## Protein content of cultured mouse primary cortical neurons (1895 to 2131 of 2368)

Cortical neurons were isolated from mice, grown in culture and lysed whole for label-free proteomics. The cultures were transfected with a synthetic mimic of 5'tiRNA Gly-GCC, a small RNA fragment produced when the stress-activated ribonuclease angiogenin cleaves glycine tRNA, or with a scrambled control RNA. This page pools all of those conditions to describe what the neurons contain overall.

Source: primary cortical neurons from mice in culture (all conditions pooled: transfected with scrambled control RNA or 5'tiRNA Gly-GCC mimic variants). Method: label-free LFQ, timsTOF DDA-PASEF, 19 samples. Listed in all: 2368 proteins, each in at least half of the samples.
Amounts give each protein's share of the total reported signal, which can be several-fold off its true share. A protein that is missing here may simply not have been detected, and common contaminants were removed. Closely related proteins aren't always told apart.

• C1qbp (Complement component 1 Q subcomponent-binding protein, mitochondrial): 49 ppm, seen in 12 of 19
• Trappc9 (Trafficking protein particle complex subunit 9): 49 ppm, seen in 17 of 19
• Acbd3 (Golgi resident protein GCP60): 49 ppm, seen in 18 of 19
• Met (Hepatocyte growth factor receptor): 49 ppm
• Lzic (Protein LZIC): 49 ppm, seen in 17 of 19
• Rhot1 (Mitochondrial Rho GTPase 1): 49 ppm
• Wdr82 (WD repeat-containing protein 82): 48 ppm, seen in 18 of 19
• Igsf8 (Immunoglobulin superfamily member 8): 48 ppm, seen in 15 of 19
• Creld1 (Protein disulfide isomerase Creld1): 48 ppm, seen in 17 of 19
• U2surp (U2 snRNP-associated SURP motif-containing protein): 48 ppm
• Nck2 (Cytoplasmic protein NCK2): 48 ppm, seen in 17 of 19
• Eml1 (Echinoderm microtubule-associated protein-like 1): 48 ppm
• Sez6l2 (Seizure 6-like protein 2): 48 ppm
• Cnot1 (CCR4-NOT transcription complex subunit 1): 48 ppm
• Ogfr (Opioid growth factor receptor): 48 ppm, seen in 15 of 19
• Cpd (Carboxypeptidase D): 48 ppm, seen in 18 of 19
• Mgrn1 (E3 ubiquitin-protein ligase MGRN1): 48 ppm
• Dlg4 (Disks large homolog 4): 47 ppm, seen in 18 of 19
• Hagh (Hydroxyacylglutathione hydrolase, mitochondrial): 47 ppm, seen in 18 of 19
• Trnt1 (CCA tRNA nucleotidyltransferase 1, mitochondrial): 47 ppm, seen in 18 of 19
• Eif5b (Eukaryotic translation initiation factor 5B): 47 ppm, seen in 10 of 19
• Prepl (Prolyl endopeptidase-like): 47 ppm, seen in 16 of 19
• Arfgef3 (Brefeldin A-inhibited guanine nucleotide-exchange protein 3): 47 ppm
• Ubl4a (Ubiquitin-like protein 4A): 47 ppm, seen in 18 of 19
• Naa35 (N-alpha-acetyltransferase 35, NatC auxiliary subunit): 47 ppm, seen in 17 of 19
• Camsap3 (Calmodulin-regulated spectrin-associated protein 3): 47 ppm
• Pnn (Pinin): 47 ppm
• Dkc1 (H/ACA ribonucleoprotein complex subunit DKC1): 47 ppm, seen in 15 of 19
• Bag1 (BAG family molecular chaperone regulator 1): 47 ppm, seen in 14 of 19
• Prpsap1 (Phosphoribosyl pyrophosphate synthase-associated protein 1): 47 ppm
• Clcn6 (H(+)/Cl(-) exchange transporter 6): 47 ppm, seen in 17 of 19
• Map4k4 (Mitogen-activated protein kinase kinase kinase kinase 4): 47 ppm
• Rab2b (Ras-related protein Rab-2B): 47 ppm, seen in 14 of 19
• Mfge8 (Lactadherin): 46 ppm, seen in 17 of 19
• Ampd2 (AMP deaminase 2): 46 ppm
• Mlf2 (Myeloid leukemia factor 2): 46 ppm, seen in 15 of 19
• Flii (Protein flightless-1 homolog): 46 ppm, seen in 18 of 19
• Wdr13 (WD repeat-containing protein 13): 46 ppm, seen in 16 of 19
• Rnf214 (RING finger protein 214): 46 ppm
• Arid1a (AT-rich interactive domain-containing protein 1A): 46 ppm, seen in 18 of 19
• Plxnd1 (Plexin-D1): 46 ppm, seen in 17 of 19
• Acadm (Medium-chain specific acyl-CoA dehydrogenase, mitochondrial): 46 ppm, seen in 15 of 19
• Syt7 (Synaptotagmin-7): 45 ppm
• Hcfc1 (Host cell factor 1): 45 ppm, seen in 18 of 19
• Aspscr1 (Tether containing UBX domain for GLUT4): 45 ppm, seen in 16 of 19
• Map2k6 (Dual specificity mitogen-activated protein kinase kinase 6): 45 ppm, seen in 16 of 19
• Htatsf1 (17S U2 SnRNP complex component HTATSF1): 45 ppm, seen in 15 of 19
• Pfkp (ATP-dependent 6-phosphofructokinase, platelet type): 45 ppm
• Vps26a (Vacuolar protein sorting-associated protein 26A): 45 ppm, seen in 15 of 19
• Ormdl3/Ormdl2 (ORM1-like protein 3): 45 ppm, seen in 16 of 19
• Ddx42 (ATP-dependent RNA helicase DDX42): 45 ppm
• Nf1 (Neurofibromin): 45 ppm
• Nenf (Neudesin): 45 ppm, seen in 12 of 19
• Mtx1 (Metaxin-1): 45 ppm, seen in 18 of 19
• Gpx1 (Glutathione peroxidase 1): 45 ppm, seen in 15 of 19
• Dtd1 (D-aminoacyl-tRNA deacylase 1): 45 ppm, seen in 18 of 19
• Nsun2 (RNA cytosine C(5)-methyltransferase NSUN2): 45 ppm, seen in 18 of 19
• Naa50 (N-alpha-acetyltransferase 50): 44 ppm, seen in 15 of 19
• Exoc7 (Exocyst complex component 7): 44 ppm
• Dnajb11 (DnaJ homolog subfamily B member 11): 44 ppm, seen in 15 of 19
• Grin2b (Glutamate receptor ionotropic, NMDA 2B): 44 ppm, seen in 17 of 19
• Smarcd1 (SWI/SNF-related matrix-associated actin-dependent regulator of chromatin subfamily D member 1): 44 ppm, seen in 16 of 19
• Gtf2i (General transcription factor II-I): 44 ppm, seen in 16 of 19
• Pitpnc1 (Cytoplasmic phosphatidylinositol transfer protein 1): 44 ppm, seen in 16 of 19
• Drg1 (Developmentally-regulated GTP-binding protein 1): 44 ppm
• Cul4b (Cullin-4B): 44 ppm
• Vps33b (Vacuolar protein sorting-associated protein 33B): 44 ppm
• Hmgcl (Hydroxymethylglutaryl-CoA lyase, mitochondrial): 44 ppm, seen in 12 of 19
• Usp15 (Ubiquitin carboxyl-terminal hydrolase 15): 44 ppm, seen in 18 of 19
• Ppp2r5b (Serine/threonine-protein phosphatase 2A 56 kDa regulatory subunit beta isoform): 44 ppm, seen in 18 of 19
• Atp13a1 (Endoplasmic reticulum transmembrane helix translocase): 44 ppm
• Pex14 (Peroxisomal membrane protein PEX14): 44 ppm, seen in 17 of 19
• Ssr4 (Translocon-associated protein subunit delta): 44 ppm, seen in 10 of 19
• Akt1 (RAC-alpha serine/threonine-protein kinase): 44 ppm, seen in 18 of 19
• Tmem126a (Transmembrane protein 126A): 44 ppm, seen in 14 of 19
• Cap2 (Adenylyl cyclase-associated protein 2): 44 ppm, seen in 16 of 19
• Lpl (Lipoprotein lipase): 44 ppm, seen in 16 of 19
• Aldh6a1 (Methylmalonate-semialdehyde/malonate-semialdehyde dehydrogenase [acylating], mitochondrial): 44 ppm, seen in 17 of 19
• Atrn (Attractin): 43 ppm, seen in 17 of 19
• Camkk2 (Calcium/calmodulin-dependent protein kinase kinase 2): 43 ppm, seen in 17 of 19
• Snx1 (Sorting nexin-1): 43 ppm, seen in 18 of 19
• Pam16 (Mitochondrial import inner membrane translocase subunit TIM16): 43 ppm, seen in 13 of 19
• Eif2b4 (Translation initiation factor eIF2B subunit delta): 43 ppm, seen in 17 of 19
• Myh9 (Myosin-9): 43 ppm
• Dcaf7 (DDB1- and CUL4-associated factor 7): 43 ppm, seen in 16 of 19
• Tnpo3 (Transportin-3): 43 ppm
• Dnmt3a (DNA (cytosine-5)-methyltransferase 3A): 43 ppm, seen in 15 of 19
• Hpcal1 (Hippocalcin-like protein 1): 43 ppm, seen in 10 of 19
• Nectin1 (Nectin-1): 43 ppm, seen in 14 of 19
• Slc4a10 (Sodium-driven chloride bicarbonate exchanger): 43 ppm, seen in 18 of 19
• Ssbp1 (Single-stranded DNA-binding protein, mitochondrial): 43 ppm
• Pmpca (Mitochondrial-processing peptidase subunit alpha): 42 ppm
• Dip2b (Disco-interacting protein 2 homolog B): 42 ppm
• Celf1 (CUGBP Elav-like family member 1): 42 ppm, seen in 13 of 19
• Igf2r (Cation-independent mannose-6-phosphate receptor): 42 ppm, seen in 10 of 19
• Ehbp1 (EH domain-binding protein 1): 42 ppm
• Osgep (tRNA N6-adenosine threonylcarbamoyltransferase): 42 ppm, seen in 17 of 19
• Luc7l3 (Luc7-like protein 3): 42 ppm, seen in 12 of 19
• Gmpr2 (GMP reductase 2): 42 ppm, seen in 14 of 19
• Arhgap23 (Rho GTPase-activating protein 23): 42 ppm
• Pitpnm1 (Membrane-associated phosphatidylinositol transfer protein 1): 42 ppm, seen in 18 of 19
• Uba6 (Ubiquitin-like modifier-activating enzyme 6): 42 ppm
• Gripap1 (GRIP1-associated protein 1): 42 ppm
• Nsg1 (Neuronal vesicle trafficking-associated protein 1): 41 ppm, seen in 11 of 19
• Slc16a1 (Monocarboxylate transporter 1): 41 ppm, seen in 13 of 19
• Cdh2 (Cadherin-2): 41 ppm, seen in 14 of 19
• Ank3 (Ankyrin-3): 41 ppm, seen in 18 of 19
• Xpot (Exportin-T): 41 ppm, seen in 16 of 19
• Tes (Testin): 41 ppm, seen in 18 of 19
• Alad (Delta-aminolevulinic acid dehydratase): 41 ppm
• Agps (Alkyldihydroxyacetonephosphate synthase, peroxisomal): 41 ppm, seen in 18 of 19
• Prkaca (cAMP-dependent protein kinase catalytic subunit alpha): 41 ppm, seen in 15 of 19
• Ppp1r1a (Protein phosphatase 1 regulatory subunit 1A): 41 ppm, seen in 11 of 19
• Rnh1 (Ribonuclease inhibitor): 41 ppm
• Aplp1 (Amyloid beta precursor like protein 1): 41 ppm, seen in 14 of 19
• Chmp2b (Charged multivesicular body protein 2b): 41 ppm, seen in 12 of 19
• Mtarc2 (Mitochondrial amidoxime reducing component 2): 41 ppm
• Lhpp (Phospholysine phosphohistidine inorganic pyrophosphate phosphatase): 41 ppm, seen in 13 of 19
• Plcl2 (Inactive phospholipase C-like protein 2): 40 ppm
• Kdm1a (Lysine-specific histone demethylase 1A): 40 ppm, seen in 12 of 19
• Ncbp1 (Nuclear cap-binding protein subunit 1): 40 ppm, seen in 14 of 19
• Ptrhd1 (Putative peptidyl-tRNA hydrolase PTRHD1): 40 ppm, seen in 18 of 19
• Coasy (Bifunctional coenzyme A synthase): 40 ppm, seen in 16 of 19
• Tfam (Transcription factor A, mitochondrial): 40 ppm, seen in 17 of 19
• Nrbp2 (Nuclear receptor-binding protein 2): 40 ppm, seen in 17 of 19
• Rap2a (Ras-related protein Rap-2a): 40 ppm, seen in 10 of 19
• Dnajc11 (DnaJ homolog subfamily C member 11): 40 ppm, seen in 14 of 19
• Pak5 (Serine/threonine-protein kinase PAK 5): 40 ppm, seen in 13 of 19
• Tmem19 (Transmembrane protein 19): 40 ppm, seen in 14 of 19
• Ptrh2 (Peptidyl-tRNA hydrolase 2, mitochondrial): 40 ppm, seen in 15 of 19
• Snx16 (Sorting nexin-16): 40 ppm, seen in 18 of 19
• Os9 (Protein OS-9): 40 ppm
• Ndufa8 (NADH dehydrogenase [ubiquinone] 1 alpha subcomplex subunit 8): 40 ppm, seen in 14 of 19
• Dpp10 (Inactive dipeptidyl peptidase 10): 39 ppm, seen in 15 of 19
• Lsm2 (U6 snRNA-associated Sm-like protein LSm2): 39 ppm, seen in 10 of 19
• Trappc6b (Trafficking protein particle complex subunit 6B): 39 ppm, seen in 16 of 19
• Tm9sf2 (Transmembrane 9 superfamily member 2): 39 ppm, seen in 15 of 19
• Lgi1 (Leucine-rich glioma-inactivated protein 1): 39 ppm
• Prpf6 (Pre-mRNA-processing factor 6): 39 ppm, seen in 18 of 19
• Atp1a2 (Sodium/potassium-transporting ATPase subunit alpha-2): 39 ppm, seen in 15 of 19
• Cacng8 (Voltage-dependent calcium channel gamma-8 subunit): 39 ppm, seen in 12 of 19
• Gria1 (Glutamate receptor 1): 39 ppm, seen in 16 of 19
• Tmem50b (Transmembrane protein 50B): 39 ppm, seen in 15 of 19
• Mrpl2 (Large ribosomal subunit protein uL2m): 39 ppm, seen in 16 of 19
• Ptpn1 (Tyrosine-protein phosphatase non-receptor type 1): 39 ppm, seen in 14 of 19
• Mpp2 (MAGUK p55 subfamily member 2): 39 ppm, seen in 15 of 19
• Sbf1 (Myotubularin-related protein 5): 39 ppm
• Glipr2 (Golgi-associated plant pathogenesis-related protein 1): 38 ppm, seen in 15 of 19
• Gabbr1 (Gamma-aminobutyric acid type B receptor subunit 1): 38 ppm, seen in 17 of 19
• Plxnb2 (Plexin-B2): 38 ppm
• Cnot9 (CCR4-NOT transcription complex subunit 9): 38 ppm, seen in 17 of 19
• Chn1 (N-chimaerin): 38 ppm, seen in 10 of 19
• Cntn6 (Contactin-6): 38 ppm, seen in 17 of 19
• Auh (Methylglutaconyl-CoA hydratase, mitochondrial): 38 ppm, seen in 13 of 19
• Gad1 (Glutamate decarboxylase 1): 38 ppm
• Phactr1 (Phosphatase and actin regulator 1): 38 ppm, seen in 14 of 19
• Hip1 (Huntingtin-interacting protein 1): 38 ppm
• Ahsa2 (Activator of 90 kDa heat shock protein ATPase homolog 2): 37 ppm, seen in 18 of 19
• Snx7 (Sorting nexin-7): 37 ppm, seen in 18 of 19
• Inpp1 (Inositol polyphosphate 1-phosphatase): 37 ppm, seen in 13 of 19
• Tspan13 (Tetraspanin-13): 37 ppm, seen in 10 of 19
• Mfn2 (Mitofusin-2): 37 ppm, seen in 17 of 19
• Gtpbp1 (GTP-binding protein 1): 37 ppm, seen in 13 of 19
• Gabrb3 (Gamma-aminobutyric acid receptor subunit beta-3): 37 ppm, seen in 14 of 19
• Tmem9b (Transmembrane protein 9B): 37 ppm, seen in 13 of 19
• Cops8 (COP9 signalosome complex subunit 8): 37 ppm, seen in 10 of 19
• Igsf21 (Immunoglobulin superfamily member 21): 37 ppm, seen in 12 of 19
• Snrnp40 (U5 small nuclear ribonucleoprotein 40 kDa protein): 37 ppm, seen in 13 of 19
• Dynlt1 (Dynein light chain Tctex-type 1): 37 ppm, seen in 15 of 19
• Nisch (Nischarin): 37 ppm, seen in 14 of 19
• Tbce (Tubulin-specific chaperone E): 37 ppm, seen in 17 of 19
• Lrrc4b (Leucine-rich repeat-containing protein 4B): 36 ppm, seen in 15 of 19
• Ube3c (Ubiquitin-protein ligase E3C): 36 ppm
• Ttc9b (Tetratricopeptide repeat protein 9B): 36 ppm, seen in 14 of 19
• Prpf31 (U4/U6 small nuclear ribonucleoprotein Prp31): 36 ppm, seen in 18 of 19
• Rab39b (Ras-related protein Rab-39B): 36 ppm, seen in 16 of 19
• Ptk2b (Protein-tyrosine kinase 2-beta): 36 ppm, seen in 17 of 19
• Pcbp4 (Poly(rC)-binding protein 4): 36 ppm, seen in 16 of 19
• Mecr (Enoyl-[acyl-carrier-protein] reductase, mitochondrial): 36 ppm, seen in 14 of 19
• Ndufab1 (Acyl carrier protein, mitochondrial): 36 ppm, seen in 14 of 19
• Gfus (GDP-L-fucose synthase): 36 ppm, seen in 13 of 19
• Mia3 (Transport and Golgi organization protein 1 homolog): 36 ppm
• Abcf2 (ATP-binding cassette sub-family F member 2): 36 ppm, seen in 15 of 19
• Chmp2a (Charged multivesicular body protein 2a): 36 ppm
• Hbs1l (HBS1-like protein): 36 ppm, seen in 16 of 19
• Nipa1 (Magnesium transporter NIPA1): 36 ppm
• Prkag2 (5'-AMP-activated protein kinase subunit gamma-2): 36 ppm, seen in 10 of 19
• Ift22 (Intraflagellar transport protein 22 homolog): 36 ppm, seen in 12 of 19
• Scg2 (Secretogranin-2): 35 ppm, seen in 14 of 19
• Gapvd1 (GTPase-activating protein and VPS9 domain-containing protein 1): 35 ppm, seen in 16 of 19
• Ggct (Gamma-glutamylcyclotransferase): 35 ppm, seen in 16 of 19
• Pkia (cAMP-dependent protein kinase inhibitor alpha): 35 ppm
• Arl2 (ADP-ribosylation factor-like protein 2): 35 ppm, seen in 13 of 19
• Rcc1 (Regulator of chromosome condensation): 35 ppm, seen in 14 of 19
• Scamp3 (Secretory carrier-associated membrane protein 3): 35 ppm, seen in 10 of 19
• Mta1 (Metastasis-associated protein MTA1): 35 ppm, seen in 15 of 19
• Spast (Spastin): 35 ppm, seen in 17 of 19
• Bcr (Breakpoint cluster region protein): 35 ppm, seen in 17 of 19
• Cttnbp2nl (CTTNBP2 N-terminal-like protein): 35 ppm, seen in 12 of 19
• Rbp1 (Retinol-binding protein 1): 35 ppm, seen in 12 of 19
• Acot1/Acot2 (Acyl-coenzyme A thioesterase 1): 35 ppm, seen in 14 of 19
• Pcca (Propionyl-CoA carboxylase alpha chain, mitochondrial): 34 ppm
• Stt3b (Dolichyl-diphosphooligosaccharide--protein glycosyltransferase subunit STT3B): 34 ppm, seen in 10 of 19
• Fyttd1 (UAP56-interacting factor): 34 ppm, seen in 14 of 19
• Get1 (Guided entry of tail-anchored proteins factor 1): 34 ppm, seen in 12 of 19
• Itm2b (Integral membrane protein 2B): 34 ppm, seen in 11 of 19
• Sphkap (A-kinase anchor protein SPHKAP): 34 ppm
• Vps18 (Vacuolar protein sorting-associated protein 18 homolog): 34 ppm, seen in 16 of 19
• Nr2f1/Nr2f2 (COUP transcription factor 1): 34 ppm, seen in 14 of 19
• Nup93 (Nuclear pore complex protein Nup93): 34 ppm, seen in 12 of 19
• Necab1 (N-terminal EF-hand calcium-binding protein 1): 34 ppm, seen in 15 of 19
• Prrc2c (Protein PRRC2C): 34 ppm
• Pex19 (Peroxisomal biogenesis factor 19): 34 ppm, seen in 16 of 19
• Rapgef4 (Rap guanine nucleotide exchange factor 4): 33 ppm, seen in 17 of 19
• Agfg1 (Arf-GAP domain and FG repeat-containing protein 1): 33 ppm, seen in 14 of 19
• Hsd17b7 (3-keto-steroid reductase/17-beta-hydroxysteroid dehydrogenase 7): 33 ppm, seen in 14 of 19
• Ak5 (Adenylate kinase isoenzyme 5): 33 ppm, seen in 11 of 19
• Dnaja3 (DnaJ homolog subfamily A member 3, mitochondrial): 33 ppm, seen in 14 of 19
• Rbm22 (Pre-mRNA-splicing factor RBM22): 33 ppm, seen in 11 of 19
• Nfix/Nfia (Nuclear factor 1 X-type): 33 ppm, seen in 17 of 19
• Usp47 (Ubiquitin carboxyl-terminal hydrolase 47): 33 ppm, seen in 18 of 19
• Get4 (Golgi to ER traffic protein 4 homolog): 33 ppm, seen in 13 of 19
• Macrod2 (ADP-ribose glycohydrolase MACROD2): 33 ppm, seen in 11 of 19
• Acadl (Long-chain specific acyl-CoA dehydrogenase, mitochondrial): 33 ppm, seen in 12 of 19
• Rbm25 (RNA-binding protein 25): 33 ppm, seen in 14 of 19
• Zyg11b (Protein zyg-11 homolog B): 33 ppm, seen in 15 of 19
• Mrps7 (Small ribosomal subunit protein uS7m): 33 ppm, seen in 14 of 19
• Ndufv3 (NADH dehydrogenase [ubiquinone] flavoprotein 3, mitochondrial): 33 ppm, seen in 14 of 19
• Dtx3 (Probable E3 ubiquitin-protein ligase DTX3): 32 ppm, seen in 13 of 19
• Glrx5 (Glutaredoxin-related protein 5, mitochondrial): 32 ppm, seen in 12 of 19
• Camsap1 (Calmodulin-regulated spectrin-associated protein 1): 32 ppm, seen in 17 of 19
• Lactb (Serine beta-lactamase-like protein LACTB, mitochondrial): 32 ppm, seen in 13 of 19
• Mb21d2 (Nucleotidyltransferase MB21D2): 32 ppm, seen in 15 of 19
• Bsn (Protein bassoon): 32 ppm
• Mcu (Calcium uniporter protein, mitochondrial): 32 ppm, seen in 13 of 19
• Ufd1 (Ubiquitin recognition factor in ER-associated degradation protein 1): 32 ppm, seen in 12 of 19
• Faap100 (Fanconi anemia core complex-associated protein 100): 32 ppm, seen in 13 of 19